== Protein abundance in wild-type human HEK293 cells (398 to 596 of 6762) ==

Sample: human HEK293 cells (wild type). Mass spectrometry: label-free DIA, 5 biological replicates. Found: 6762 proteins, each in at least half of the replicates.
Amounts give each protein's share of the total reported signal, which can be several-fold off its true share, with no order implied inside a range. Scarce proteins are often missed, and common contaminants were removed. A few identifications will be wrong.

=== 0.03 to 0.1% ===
ACAT1; ACOT7; ACTR2; AIFM1; AIMP1; AIMP2; AKR1B1; ANP32B; ANXA2; APRT; ARPC4.
ASNS; ATP2A2; ATP5F1E/ATP5F1EP2; ATP5IF1; ATP5ME; ATP5PD; BASP1; BLMH; BRIX1; BUB3; C1QBP.
CAPN1; CAPRIN1; CBR1; CDC37; CDC42; CKAP4; CMPK1; COPZ1; COX6B1; COX7A2; CTPS1.
DCAKD; DCXR; DDT; DDX39A; DEK; DHX15; DLD; DYNLL1; EBNA1BP2; ECH1; EIF2S1.
EIF2S3; EIF3A; EIF3I; EIF4B; EIF4G1; EMD; ERP29; ETF1; FABP5; FBL; FDFT1.
FSCN1; FUBP1; G3BP1; GMPS; GNB1; GRSF1; GSR; HINT1; HMGB2; HNRNPUL1; HPRT1.
HSD17B4; IDH3A; IPO5; ITGB1; LAMP1; LCP1; LMNA; LONP1; LSM3; LSM7; LTA4H.
MAPRE1; MARS1; MCM3; MCM4; MCM7; MRPL12; NDUFS3; NME1; NOC3L; NOLC1; NUDT19.
NUDT21; NUDT5; NUP133; PAFAH1B3; PCMT1; PDHA1; PDHB; PFDN2; PLP2; PLS3; PNN.
PNP; PPIB; PPIF; PPIL1; PPP1CA; PPP2R2A; PQBP1; PRMT1; PRPF8; PSAP; PSMA4.
PSMA5; PSMC5; PSMD1; PSPC1; PUF60; RAB1A; RAB5C; RAB7A; RARS1; RBBP4; RBM14.
RBM3; RBM39; RBM8A; RPL17; RPL18A; RPL38; RPS10; SERBP1; SERPINH1; SGTA; SKP1.
SLC25A10; SLC25A6; SNRNP200; SRM; SRP14; SSB; SSBP1; SUPT16H; TALDO1; TARS1; TBCB.
TCOF1; TFRC; TIAL1; TIMM50; TOP1; UBA2; UBE2L3; UBE2M; UQCRC1; VAT1; XRN2.

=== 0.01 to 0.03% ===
ACP1; ADSS2; ARPC3; CDC5L; CLTA; DARS2; DNAJA2; EIF3C; EIF3K.
FDPS; FUBP3; FXR2; GRPEL1; GTF2I; IDH3B; LARS1; MCM5; MCM6.
MT-ATP6; NDUFV2; NUTF2; OLA1; PDLIM1; PSAT1; PSIP1; PSMA2; PSMB6.
PSMD8; PYCR2; QARS1; RBM4; RPL24; RSL1D1; RTCB; SAE1; SAFB.
SDHA; SMU1; SNRNP40; TP53; TUBB2B; TXNDC17; TXNDC5; YARS1; ZNF207.